Rattus norvegicus Gapvd1 (GTPase activating protein and VPS9 domains 1)

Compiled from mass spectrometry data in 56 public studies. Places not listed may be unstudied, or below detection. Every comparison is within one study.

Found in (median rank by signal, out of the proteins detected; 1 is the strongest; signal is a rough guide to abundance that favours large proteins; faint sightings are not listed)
* blood	#160 of 1400 (1 study)
* nucleus accumbens	#920 of 5900 (2 studies, 720 to 1100)
* spermatocytes	#780 of 4300 (1 study)
* spermatids	#870 of 4200 (1 study)
* neurointermediate lobe of pituitary	#1400 of 7400 (2 studies, 1200 to 1600)
* cerebellum molecular layer	#1200 of 5100 (1 study)
* INS-1E cells	#1400 of 6300 (2 studies, 880 to 2000)
* cerebellar white matter	#1300 of 4900 (1 study)
* cortical neurons	#1100 of 3300 (2 studies, 1000 to 1200)
* testis	#1300 of 4400 (2 studies, 1100 to 1500)
* INS-1 cells	#1400 of 5000 (1 study)
* primitive heart tube	#1700 of 7100 (1 study)
* trigeminal ganglion	#1400 of 4800 (1 study)
* heart primordium	#1800 of 7200 (1 study)
* frontal cortex	#1700 of 5800 (2 studies, 900 to 2400)
* medial amygdala	#1500 of 4500 (1 study)
* liver	#1400 of 3500 (5 studies, 1400 to 2800)
* spinal cord	#2000 of 6700 (2 studies, 840 to 3100)
* PC12 cells	#1500 of 3700 (2 studies)
* Sertoli cells	#1700 of 4400 (1 study)
* lung	#2200 of 7600 (2 studies, 2000 to 2400)
* cultured neuronal cells	#2000 of 6300 (1 study)
* medial prefrontal cortex	#1700 of 4500 (1 study)
* NR8383 cells	#2000 of 6000 (1 study)
* brain	#1600 of 3900 (3 studies, 1500 to 3400)
* right atrium	#2100 of 5700 (1 study)
* kidney	#2400 of 7300 (3 studies, 2300 to 3700)
* left atrium	#2100 of 5600 (1 study)
* hippocampus	#2000 of 4800 (7 studies, 1200 to 2800)
* cardiomyocytes	#2000 of 4200 (2 studies, 1900 to 2000)
* oligodendrocyte precursor cells	#1800 of 3400 (1 study)
* cerebral cortex	#2000 of 3900 (1 study)
* left ventricle	#2300 of 5400 (1 study)
* right ventricle	#2400 of 5300 (1 study)
* RCS cells	#1900 of 3400 (1 study)
* submandibular gland	#2200 of 4700 (1 study)
* thymus	#2100 of 3800 (1 study)
* prostate	#2200 of 3900 (1 study)
* bone marrow mesenchymal stromal cells	#3100 of 7300 (1 study)
* heart	#2700 of 5500 (4 studies, 2700 to 3100)
* neocortex	#2100 of 3300 (1 study)
* astrocytes	#2400 of 3700 (1 study)
* R28 cells	#2800 of 4200 (1 study)
* kidney tubules	#3300 of 5900 (1 study)
* glomerulus	#3400 of 6200 (1 study)

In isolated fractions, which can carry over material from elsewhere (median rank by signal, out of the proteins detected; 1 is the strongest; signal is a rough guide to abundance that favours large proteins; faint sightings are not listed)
* INS-1E cells, cytoplasm	#940 of 6800 (1 study)
* frontal cortex, synaptosomes	#990 of 6700 (1 study)

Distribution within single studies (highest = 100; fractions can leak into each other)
* fractions of INS-1E cells: cytoplasm 100, whole 31, nucleus 3, membranes 2

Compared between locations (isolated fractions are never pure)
* Rattus norvegicus INS-1E cells | cytoplasm vs total lysate | 2.4-fold higher (n=3)
* Rattus norvegicus INS-1E cells | membrane fraction vs total lysate | 17-fold lower (n=3)
* Rattus norvegicus INS-1E cells | nucleus vs total lysate | 11-fold lower (n=3)
* Rattus norvegicus | testis vs kidney | 2-fold higher (n=4)
* Rattus norvegicus | testis vs liver | 1.7-fold higher (n=3)

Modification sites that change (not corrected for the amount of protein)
* S1102 phosphorylation (D4A022): differentiated rat L6 myotubes | aripiprazole vs untreated | quantified only in aripiprazole (n=4)
* S1102 phosphorylation (D4A022): differentiated rat L6 myotubes | hyperosmotic stress vs untreated | 2.7-fold lower (n=3)
* S1111 phosphorylation (D4A022): differentiated rat L6 myotubes | hyperosmotic stress vs untreated | 4-fold lower (n=3)
* S593 and/or S596 phosphorylation (D4A022): differentiated rat L6 myotubes | aripiprazole vs untreated | 2-fold higher (n=4)
* S767 phosphorylation (D4A022): differentiated rat L6 myotubes | aripiprazole vs untreated | 1.6-fold higher (n=4)
* S769 phosphorylation (D4A022): differentiated rat L6 myotubes | hyperosmotic stress vs untreated | 1.6-fold lower (n=3)
* S818 phosphorylation (D4A022): differentiated rat L6 myotubes | aripiprazole vs untreated | 1.8-fold higher (n=4)